2-Aminophenol sulfate

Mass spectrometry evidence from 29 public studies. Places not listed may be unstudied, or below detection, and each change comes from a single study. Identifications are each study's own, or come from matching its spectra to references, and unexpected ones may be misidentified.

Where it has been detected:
blood plasma (Homo sapiens): 9 studies
urine (Homo sapiens): 4 studies
blood serum (Mus musculus): 4 studies
blood plasma (Mus musculus): 3 studies
blood serum (Homo sapiens): 2 studies
right ventricle (Rattus norvegicus): 2 studies
blood serum (Homo sapiens with Plasmodium falciparum): 1 study
cerebrospinal fluid (Homo sapiens): 1 study
lung (Mus musculus): 1 study
blood plasma (Mus musculus with Plasmodium chabaudi): 1 study
heart (Mus musculus): 1 study
cecal contents (Mus musculus): 1 study
colon mucosa (Mus musculus): 1 study
proximal small intestine contents (Mus musculus): 1 study
mid small intestine contents (Mus musculus): 1 study
distal small intestine contents (Mus musculus): 1 study
bronchoalveolar lavage fluid (Mus musculus): 1 study
gastrocnemius muscle (Mus musculus): 1 study
blood plasma (Rattus norvegicus): 1 study

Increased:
night (ZT17) vs day (ZT5) in db/m mice [EDTA blood plasma of 10-month-old male db/m mice]: 2.8-fold (n=3)
saline placebo infusion 71 h vs before infusion [blood plasma of healthy adults with overweight or obesity]: 2.9-fold (n=10)
4-day vegetarian diet vs habitual omnivorous diet [blood plasma of healthy omnivorous adult women]: 3-fold (n=35)
bleomycin (2 weeks) vs saline [bronchoalveolar lavage fluid of adult male C57BL/6 mice]: 2.2-fold (n=6)
bleomycin (4 weeks) vs saline [bronchoalveolar lavage fluid of adult male C57BL/6 mice]: 2.5-fold (n=6)
amoxicillin vs vehicle [luminal contents of the cecum of C57BL/6 mice]: 3-fold (n=6)
4-day vegetarian diet vs habitual omnivorous diet [urine of healthy omnivorous adult women]: 2.6-fold (n=35)

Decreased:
saline placebo infusion 4 h vs before infusion [blood plasma of healthy adults with overweight or obesity]: 2.1-fold (n=10)
ozone vs air exposure, both on normal drinking water [serum of adult male C57BL/6J mice]: 3.7-fold (n=8)
antibiotic cocktail vs normal drinking water, both exposed to air [serum of adult male C57BL/6J mice]: 3.3-fold (n=7)
8% hypoxia for 2 days vs normoxia [serum of mice]: 2.7-fold (n=8)
offspring high-fat diet vs control diet, mothers on control diet [serum of adult male C57BL/6J mice]: 1.9-fold (n=7)
ozone vs air, both on control water [lung tissue of adult male C57BL/6J mice]: 3.2-fold (n=8)
antibiotics vs control water, both in air [lung tissue of adult male C57BL/6J mice]: 1.8-fold (n=7)
monocrotaline with vehicle vs control [right ventricular free wall of adult male rats]: 1.6-fold (n=10)